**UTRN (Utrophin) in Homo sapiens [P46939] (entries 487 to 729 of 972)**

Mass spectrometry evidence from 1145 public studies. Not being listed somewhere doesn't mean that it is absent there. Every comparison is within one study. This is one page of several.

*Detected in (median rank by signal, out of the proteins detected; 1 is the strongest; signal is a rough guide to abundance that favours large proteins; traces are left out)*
differentiated neural progenitor cells	rank 2200 of 5900 (1 study)
BxPC-3 cells	rank 1700 of 3400 (2 studies)
3D bone model	rank 1700 of 3300 (1 study)
entorhinal cortex	rank 2000 of 4800 (1 study)
THP-1 cells	rank 2200 of 5900 (13 studies, middle half 1400 to 2700)
MOLT-4 cells	rank 2200 of 5600 (2 studies, 2000 to 2400)
neural progenitor cells	rank 2500 of 7300 (3 studies, 670 to 3200)
RKO cells	rank 2300 of 5900 (7 studies, 780 to 2800)
colon organoids	rank 2200 of 5400 (2 studies, 1000 to 3300)
Huh7 xenograft tumor (Homo sapiens with Mus musculus)	rank 2000 of 4400 (1 study)
PANC-1 cells	rank 2400 of 6600 (5 studies, 440 to 3800)
AML blasts	rank 2300 of 5800 (2 studies, 1800 to 2700)
MCF10A cells	rank 2400 of 6300 (7 studies, 520 to 3000)
cardiac fibroblasts	rank 1500 of 2400 (1 study)
organotypic epidermis	rank 2500 of 6700 (1 study)
HK-2 cells	rank 2100 of 4600 (2 studies, 1700 to 2400)
A2780 cells	rank 2600 of 7600 (2 studies, 1300 to 4000)
DAOY cells	rank 2300 of 5900 (2 studies, 2000 to 2700)
A375R cells	rank 2300 of 5600 (1 study)
AC16 cells	rank 2500 of 6500 (2 studies, 2200 to 2700)
A375 cells	rank 2400 of 6000 (13 studies, middle half 1300 to 3100)
AML cells	rank 2400 of 5800 (4 studies, 1200 to 3300)
THP-1 cells (Homo sapiens with Semliki Forest virus)	rank 2200 of 4900 (1 study)
HCT116 cells	rank 2400 of 6000 (23 studies, middle half 1800 to 3000)
hepatocytes	rank 1900 of 3800 (4 studies, 1600 to 2800)
bone marrow mesenchymal progenitor cells	rank 1800 of 3500 (1 study)
iPSC-derived endothelial cells	rank 2600 of 6700 (1 study)
MV4-11 cells	rank 2500 of 6300 (4 studies, 1400 to 3500)
cerebral organoids	rank 2500 of 6500 (6 studies, 1400 to 4200)
intrahepatic cholangiocarcinoma cell lines	rank 1600 of 2700 (1 study)
LPS141 cells	rank 2600 of 6600 (1 study)
anus	rank 1600 of 2600 (1 study)
diffuse intrinsic pontine glioma cells	rank 2000 of 3800 (1 study)
olfactory bulb	rank 1800 of 3000 (2 studies, 1300 to 2300)
peripheral blood AML blasts	rank 2400 of 5500 (1 study)
LM3 cells	rank 2400 of 5300 (1 study)
BT40 cells	rank 2200 of 4600 (1 study)
Ewing sarcoma xenograft tumors (Homo sapiens with Mus musculus)	rank 2500 of 5600 (1 study)
KURAMOCHI cells	rank 2400 of 5100 (1 study)
pheochromocytoma cells	rank 2000 of 3600 (1 study)
iPSC-derived neurons	rank 3000 of 8100 (3 studies, 820 to 5500)
MFM223 and MDA-MB-231 cells	rank 2800 of 6900 (1 study)
hESC-derived organoids	rank 2800 of 7200 (1 study)
NUGC-4 cells	rank 1600 of 2300 (1 study)
liver metastasis	rank 2800 of 7000 (1 study)
keratinocytes	rank 2200 of 4300 (3 studies, 1100 to 3000)
left ventricle myocardium	rank 1700 of 2700 (1 study)
induced neurons	rank 3000 of 7800 (2 studies, 2800 to 3100)
tonsil	rank 2400 of 5000 (1 study)
medulla oblongata	rank 1800 of 2900 (1 study)
iPSC-derived cardiomyocyte differentiation culture	rank 2300 of 4400 (1 study)
CHLA-266 cells	rank 1800 of 2700 (1 study)
Hs 766T cells	rank 1800 of 2700 (1 study)
PC-3 and PC-3M cells	rank 1800 of 2600 (1 study)
KM12SM cells	rank 2800 of 6700 (1 study)
right atrial appendage	rank 2200 of 3900 (1 study)
cardiac organoids	rank 2200 of 3900 (1 study)
Kasumi-1 cells	rank 2500 of 5000 (2 studies, 2200 to 2700)
A431 cells	rank 3100 of 8000 (2 studies, 2600 to 3600)
skin mast cells	rank 1900 of 2900 (1 study)
urinary bladder	rank 2400 of 4600 (1 study)
Flp-In 293 cells	rank 3100 of 7700 (1 study)
peripheral blood leukocytes	rank 2200 of 4100 (1 study)
cerebral cortex	rank 2800 of 6200 (2 studies, 1200 to 4400)
iPSC-derived midbrain progenitor cells	rank 2900 of 6700 (1 study)
SEM cells	rank 3200 of 8100 (1 study)
ACH-3P cells	rank 1800 of 2600 (1 study)
KM12C cells	rank 2900 of 6800 (1 study)
sonicate fluid	rank 1900 of 2700 (1 study)
medulloblastoma	rank 3200 of 7700 (2 studies, 2500 to 3900)
myocardium	rank 1900 of 2800 (1 study)
colorectal tumor	rank 2600 of 5100 (4 studies, 990 to 2900)
iPSC-derived macrophages	rank 2900 of 6400 (2 studies, 2400 to 3400)
Huh1 cells	rank 2800 of 5900 (2 studies, 540 to 5000)
substantia nigra	rank 2600 of 5000 (2 studies, 1800 to 3400)
bronchial epithelial cells (Homo sapiens with Severe acute respiratory syndrome-related coronavirus)	rank 2700 of 5400 (1 study)
H1792 cells	rank 2000 of 2900 (1 study)
temporal cortex	rank 2600 of 4800 (2 studies, 2500 to 2700)
THP-1 cells (Homo sapiens with Mycobacterium marinum)	rank 2000 of 3100 (1 study)
BeWo b30 cells	rank 2400 of 4000 (1 study)
ES-2 cells	rank 2600 of 4800 (1 study)
IMR-90 cells	rank 3200 of 7500 (1 study)
bronchial epithelial cells (Homo sapiens with Severe acute respiratory syndrome coronavirus 2)	rank 2700 of 5400 (1 study)
SK-MEL-2 cells	rank 3000 of 6600 (1 study)
brain organoids (Homo sapiens with Oropouche virus)	rank 2700 of 5200 (1 study)
HCT-15 cells	rank 2900 of 5900 (2 studies, 1700 to 4100)
colon goblet cells	rank 3100 of 6800 (1 study)
H9 embryonic stem cells	rank 2600 of 4600 (1 study)
differentiated neurons	rank 2200 of 3200 (1 study)
choroid plexus organoids	rank 3000 of 6300 (1 study)
neuroepithelial stem cells	rank 2200 of 3200 (1 study)
JHOC-5 cells	rank 3200 of 6900 (2 studies, 3100 to 3300)
H1975 cells	rank 2100 of 3000 (1 study)
colorectal adenoma	rank 2800 of 5200 (2 studies, 2700 to 2800)
stem cell-derived islets	rank 2600 of 4700 (1 study)
brainstem	rank 2500 of 4000 (1 study)
colon cancer cells	rank 3000 of 6100 (1 study)
KM12L4a cells	rank 2900 of 5600 (1 study)
ChiPS4 cells	rank 2400 of 3900 (1 study)
HEK293T cells (Homo sapiens with Severe acute respiratory syndrome coronavirus 2)	rank 2800 of 5200 (1 study)
transplanted colon organoids	rank 2700 of 4700 (1 study)
EGI-1 cells	rank 3000 of 5800 (1 study)
HBEC3-KT cells	rank 2700 of 4600 (1 study)
OMM2.5 cells	rank 2300 of 3400 (1 study)
OVSAHO cells	rank 2800 of 5000 (1 study)
MIA PaCa-2 cells	rank 3100 of 6100 (7 studies, 910 to 4000)
SET-2 cells	rank 3100 of 5900 (1 study)
22Rv1 cells	rank 3100 of 5900 (4 studies, 1900 to 3400)
QBI-293 cells	rank 3400 of 7000 (1 study)
cultured adipocytes	rank 3100 of 6000 (1 study)
NCI-H660 cells	rank 3900 of 9500 (1 study)
primary hepatocytes	rank 3000 of 5400 (2 studies, 2700 to 3300)
T cells	rank 2900 of 5100 (3 studies, 1100 to 3500)
AMO-1 cells	rank 3000 of 5300 (1 study)
H4 cells	rank 3000 of 5100 (1 study)
KM12 cells	rank 3400 of 6700 (1 study)
QH cells	rank 2500 of 3500 (1 study)
SK-MEL-147 cells	rank 3700 of 8000 (1 study)
2-cell embryo	rank 3300 of 6100 (1 study)
intermediate monocytes	rank 2700 of 4100 (1 study)
CD4+CCR6+ T cells	rank 3000 of 5000 (1 study)
SW480 cells	rank 3500 of 6700 (6 studies, 2900 to 5400)
MNT-1 cells	rank 3200 of 5800 (2 studies, 2300 to 4200)
memory T cells	rank 3200 of 5500 (1 study)
germinal vesicle oocytes	rank 3300 of 6000 (1 study)
bone marrow plasma cells	rank 2700 of 3900 (1 study)
medulloblastoma tumor	rank 3900 of 8300 (1 study)
leukemic stem/progenitor cells	rank 3900 of 7800 (1 study)
N/TERT keratinocytes	rank 3000 of 4700 (1 study)
OKF6/TERT1 cells	rank 2800 of 4100 (1 study)
LS174T cells	rank 3400 of 6000 (1 study)
CaOV3 cells	rank 3200 of 5000 (1 study)
NIH:OVCAR-3 cells	rank 3300 of 4900 (1 study)
CD4+ T cells	rank 4200 of 7700 (2 studies, 4000 to 4300)
mobilized peripheral blood CD34+ cells	rank 4300 of 8300 (1 study)
Capan-2 cells	rank 3300 of 4900 (1 study)
prostate cancer cells	rank 4400 of 8400 (2 studies, 3200 to 5600)
NT2-D1 cells	rank 3400 of 5000 (1 study)
HPAF-II cells	rank 3400 of 4900 (1 study)
Ramos cells	rank 4000 of 6700 (2 studies, 3600 to 4500)
Jurkat cells	rank 4200 of 7100 (8 studies, middle half 2900 to 4600)
intestinal organoid monolayers (Homo sapiens with microbial community)	rank 4000 of 6300 (1 study)
GP2d cells	rank 3900 of 6200 (1 study)
skin organoid epidermis	rank 4200 of 7100 (1 study)
CD8+ CAR-T cells	rank 4000 of 6400 (1 study)
SW620 cells	rank 4300 of 7300 (2 studies, 3200 to 5500)
LP-1 cells	rank 4600 of 8100 (1 study)
SW1463 cells	rank 4800 of 8600 (1 study)
microglia	rank 4500 of 7200 (1 study)
lymphoma cell lines	rank 5100 of 9100 (1 study)
Merkel cell carcinoma xenograft tumor (Homo sapiens with Mus musculus)	rank 7300 of 11000 (1 study)

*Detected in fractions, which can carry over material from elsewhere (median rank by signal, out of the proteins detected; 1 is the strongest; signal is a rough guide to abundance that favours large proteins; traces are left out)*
fibroblasts, nucleus	rank 33 of 6600 (1 study)
fibroblasts, nucleus (Homo sapiens with Murine respirovirus)	rank 37 of 6600 (1 study)
fibroblasts, organelles (Homo sapiens with Murine respirovirus)	rank 43 of 6700 (1 study)
fibroblasts, organelles	rank 46 of 6700 (1 study)
plasma cells, cell surface	rank 40 of 3500 (1 study)
PC-3 cells, membranes	rank 49 of 4600 (1 study)
retinal pigment epithelium, mitochondria-enriched fraction	rank 52 of 4100 (1 study)
H1299 cells, extracellular vesicles	rank 24 of 640 (1 study)
Huh7 cells, cytoplasm	rank 88 of 5700 (1 study)
cerebral cortex, microvessels	rank 94 of 6100 (1 study)
brain microvessels, microvessels	rank 56 of 1600 (1 study)
adipocytes, mitochondria	rank 84 of 2000 (1 study)
PANC-1 cells, extracellular vesicles	rank 100 of 2500 (1 study)
U2OS cells, mitochondria	rank 94 of 2100 (1 study)
kidney organoids, cell surface	rank 41 of 350 (1 study)
HepG2 cells, mitochondria	rank 130 of 1700 (1 study)
fibroblasts, mitochondria	rank 170 of 2300 (1 study)
N/TERT keratinocytes, cell surface	rank 200 of 2800 (1 study)
HFFF-TERT fibroblasts, cell surface	rank 140 of 1200 (1 study)
spinal cord, synaptoneurosomes	rank 310 of 5500 (1 study)
metastatic melanoma tissue, extracellular vesicles	rank 320 of 6000 (1 study)
RPE1 cells, chromatin	rank 290 of 4600 (1 study)
MDA-MB-231 cells, mitochondria	rank 200 of 2100 (1 study)
aortic valve, extracellular vesicles	rank 150 of 900 (1 study)
T47D cells, mitochondria	rank 230 of 2100 (1 study)
A549 cells, early endosomes (Homo sapiens with Influenza A virus)	rank 490 of 7400 (1 study)
Huh7 cells, nucleus	rank 410 of 4200 (1 study)
iPSC-derived astrocytes, extracellular vesicles (Homo sapiens with JC polyomavirus)	rank 380 of 3600 (1 study)
aorta, whole extract	rank 290 of 2000 (1 study)
fibroblasts, cytosol	rank 510 of 6100 (1 study)
Jurkat cells, extracellular vesicles	rank 440 of 4600 (1 study)
ARPE-19 cells, early endosomes	rank 340 of 2600 (1 study)
PC-3 cells, extracellular vesicles	rank 340 of 2300 (2 studies, 160 to 520)
COLO 205 cells, extracellular vesicles	rank 340 of 2100 (1 study)
fibroblasts, cytosol (Homo sapiens with Murine respirovirus)	rank 590 of 5900 (1 study)
virions (Zaire ebolavirus with Homo sapiens)	rank 440 of 3300 (1 study)
LNCaP cells, extracellular vesicles	rank 480 of 3800 (1 study)
dermal fibroblasts, extracellular matrix	rank 290 of 1400 (1 study)
MRC-5 cells, membranes	rank 340 of 1800 (2 studies, 220 to 450)
iPSC-derived astrocytes, extracellular vesicles	rank 480 of 3600 (1 study)
HEK293 cells, mitochondria	rank 450 of 3100 (6 studies, 220 to 1700)
LAPC-4 cells, extracellular vesicles	rank 610 of 5600 (1 study)
foreskin fibroblasts, nucleus	rank 540 of 4500 (1 study)
MCF-7 cells, extracellular vesicles	rank 360 of 2000 (1 study)
primary NK cells, extracellular vesicles	rank 360 of 1700 (1 study)
aorta, anion exchange early peak	rank 300 of 1200 (1 study)
MOLM-14 cells, extracellular vesicles	rank 470 of 2800 (1 study)
MCF-12F cells, mitochondria	rank 410 of 2100 (1 study)
aorta, anion exchange late peak	rank 320 of 1200 (1 study)
glioblastoma cells, mitochondria-associated membranes	rank 870 of 7500 (1 study)
Caco-2 cells, membranes	rank 530 of 2600 (1 study)
A549 cells, late endosomes (Homo sapiens with Influenza A virus)	rank 920 of 7200 (1 study)
HEK293 cells, nucleoplasm	rank 670 of 3700 (2 studies, 520 to 830)
Ewing sarcoma xenograft tumors, plasma membrane (Homo sapiens with Mus musculus)	rank 480 of 1800 (1 study)
HCT116 cells, membranes	rank 690 of 3800 (1 study)
breast adipose tissue, extracellular vesicles	rank 540 of 2300 (1 study)
HEK293T cells, microsomes	rank 920 of 6400 (1 study)
virions (Human betaherpesvirus 5 with Homo sapiens)	rank 610 of 2800 (1 study)
NCI-H358 tumoroids, extracellular matrix extract	rank 610 of 2500 (1 study)
PNT2 cells, membranes	rank 680 of 3000 (1 study)
trophectoderm stem cells, extracellular vesicles	rank 600 of 2300 (1 study)
MDA-MB-231 cells, sheddome supernatant	rank 590 of 2100 (1 study)
MDA-MB-231 cells, culture medium	rank 740 of 3000 (1 study)
HEK293 cells, soluble fraction	rank 890 of 4200 (1 study)
RPE1 cells, DNA-protein cross-links	rank 640 of 2200 (1 study)
HEK293T cells, REEP5-positive ER membrane vesicles	rank 830 of 3700 (1 study)
HCT116 cells, nucleus	rank 990 of 4700 (1 study)
HEK293 cells, polysome fractions 9-10	rank 820 of 2900 (1 study)
myoblasts, membranes	rank 870 of 3000 (1 study)
U2OS cells, mitochondrial membranes	rank 970 of 3600 (1 study)
H1299 cells, nuclear inclusions	rank 930 of 3300 (1 study)
kidney organoids, cellular fraction	rank 1200 of 4100 (1 study)
HEK293 cells, chromatin	rank 1200 of 4500 (1 study)
engineered vascular tissue, ECM-enriched extract (guanidine)	rank 1700 of 7800 (1 study)
IMR-90 cells, insoluble fraction	rank 1700 of 7300 (1 study)
engineered vascular tissue, soluble extract	rank 1800 of 8100 (1 study)
angular gyrus, sarkosyl-insoluble fraction	rank 1800 of 7500 (1 study)

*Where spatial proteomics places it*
plasma membrane	MRC-5 cells, fibroblasts, HFFF2 cells, U2OS cells, liver, HEK293 cells, SGBS adipocytes
mitochondrion (UniProt gives postsynaptic cell membrane and cytoplasm)	NCI-H1568 cells, NCI-H1975 cells, NCI-H2009 cells, NCI-H727 cells, iNeurons, A549 cells

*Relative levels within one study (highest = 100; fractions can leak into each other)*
prostate cancer cell lines 100, biliary tract cancer cell lines 95, liver cancer cell lines 86, kidney cancer cell lines 86, down to autonomic ganglia cancer cell lines 20
hCMEC/D3 cells plasma membrane 100, HBMEC/ciB cells plasma membrane 99, HBMEC/ciB cells crude membranes 53, hCMEC/D3 cells crude membranes 49
BT-549 cells 100, HCC1937 cells 75, HCC1187 cells 71, HCC70 cells 70, down to LCC2 cells 29
CAL-51 cells 100, MDA-MB-157 cells 65, HCC1143 cells 60, HCC38 cells 57, down to MCF7 cells 32
BT-549 cells 100, MDA-MB-231 cells 82, MDA-MB-453 cells 72, HCC1937 cells 62, down to HCC2157 cells 29
foreskin fibroblasts 100, induced pluripotent stem cells 46, embryoid bodies 39
induced pluripotent stem cells 100, HT-29 cells 46, RKO cells 34
foreskin fibroblasts 100, embryoid bodies 64, embryonic stem cells 41
embryoid bodies 100, foreskin fibroblasts 98, embryonic stem cells 45
MM6 cells 100, Mono-Mac-6 cells 91, EOL-1 cells 68, THP-1 cells 63, down to HEL92.1.7 cells 2
TALL-104 cells 100, MHH-CALL-2 cells 84, HAL-01 cells 76, NALM-6 cells 71, down to HPB-ALL cells 32
TALL-104 cells 100, KOPN-8 cells 77, NALM-6 cells 76, SEM cells 70, down to KARPAS-45 cells 29
SU.86.86 cells 100, TT cells 42, KYSE-270 cells 33